# At3g05900 Neurofilament protein-like protein in Arabidopsis thaliana

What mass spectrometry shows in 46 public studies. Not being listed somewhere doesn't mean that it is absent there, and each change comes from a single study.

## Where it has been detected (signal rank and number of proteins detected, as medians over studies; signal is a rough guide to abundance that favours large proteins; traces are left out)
leaf epidermis  no. 140 of 3700 (1 study)
leaf epidermis (Arabidopsis thaliana with Fusarium graminearum)  no. 140 of 3600 (1 study)
seedling  no. 460 of 4200 (12 studies, middle half 260 to 900)
whole plant  no. 770 of 4800 (4 studies, 470 to 1200)
rosette  no. 600 of 2000 (4 studies, 310 to 1300)
leaf  no. 570 of 1800 (13 studies, middle half 390 to 750)
seed  no. 940 of 1400 (1 study)
root  no. 1800 of 4200 (2 studies, 430 to 3200)

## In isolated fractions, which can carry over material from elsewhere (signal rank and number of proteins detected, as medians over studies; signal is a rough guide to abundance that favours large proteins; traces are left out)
seedling, heat-stable proteome  no. 14 of 650 (1 study)
hypocotyl, cytosol  no. 52 of 2900 (1 study)
cotyledon, soluble fraction  no. 77 of 1800 (1 study)
leaf, Golgi apparatus  no. 59 of 730 (1 study)
germinating seed, heat-stable proteome  no. 77 of 490 (1 study)
leaf, membranes  no. 280 of 2600 (1 study)
hypocotyl, membranes  no. 180 of 910 (1 study)
root, plasma membrane  no. 1200 of 4800 (1 study)

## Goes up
seeds of Arabidopsis thaliana Col-0 | 72 h vs 48 h after imbibition | 7.1-fold (n=3)
seeds of Arabidopsis thaliana accession Cvi-0 | imbibed (48 h) vs after-ripened seeds, monosomal fraction | 2.2-fold (n=3)
Arabidopsis thaliana Col-0 plants | nitrogen starvation vs control with nitrogen | 1.6-fold (n=4)

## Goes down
rosette leaves of hydroponically grown Arabidopsis thaliana Col-0 plants | iron deficiency vs control | 1.8-fold (n=4)
leaves of Arabidopsis thaliana plants | hypk-3 mutant vs wild type | 2.5-fold (n=3)
leaves of 5-week-old Arabidopsis thaliana Col-0 plants | 8 h high light vs normal light | 2-fold (n=4)
roots of Arabidopsis thaliana seedlings | G. diazotrophicus PAL5 volatiles (21 days) vs no volatiles | 4.7-fold (n=3)
apoplastic cell wall-associated proteins extracted with CaCl2 from rosettes of Arabidopsis thaliana accession Col-0 | cold acclimation vs non-acclimated | 2.7-fold (n=4)
rof1 rof2 double mutant Arabidopsis thaliana seedlings vs wild-type Arabidopsis thaliana seedlings | rof1 rof2 double mutant vs wild type, both at 22 °C | 3.9-fold (n=3)

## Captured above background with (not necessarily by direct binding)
streptavidin pull-downs from 5-day-old Arabidopsis thaliana whole seedlings | TurboID-YFP-LTI6b pull-down vs no-bait background control, in Col-0 | quantified only in Col-0 LTI6b bait (n=3)
streptavidin pull-downs from biotin-treated Col-0 seedlings expressing TurboID-YFP-LTI6b vs streptavidin pull-downs from biotin-treated Col-0 seedlings without TurboID construct | TurboID-YFP-LTI6b pull-down vs untagged Col-0 background | quantified only in LTI6b in Col-0 (n=3)
streptavidin pull-downs from biotin-treated rhm1-1 mutant seedlings expressing TurboID-YFP-LTI6b vs streptavidin pull-downs from biotin-treated rhm1-1 mutant seedlings without TurboID construct | TurboID-YFP-LTI6b pull-down vs untagged rhm1-1 background | quantified only in LTI6b in rhm1-1 (n=3)
streptavidin pull-downs of biotinylated proteins from five-day-old Arabidopsis thaliana seedlings | TurboID-YFP-REM1.2 vs Col-0 without TurboID, both in 0.5 M sorbitol for 15 min | quantified only in REM1.2 sorbitol (n=3)

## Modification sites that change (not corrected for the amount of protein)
K570 ubiquitination (K-ε-GG) (AT3G05900): 10-day-old Arabidopsis thaliana seedlings | dexamethasone (10 µM, 6 h, VND7 induction) vs mock, in VND7-VP16-GR line | quantified only in VND7 DEX (n=4)
K576 ubiquitination (K-ε-GG) (AT3G05900): 10-day-old Arabidopsis thaliana seedlings | dexamethasone (10 µM, 6 h, VND7 induction) vs mock, in VND7-VP16-GR line | 1.6-fold higher (n=4)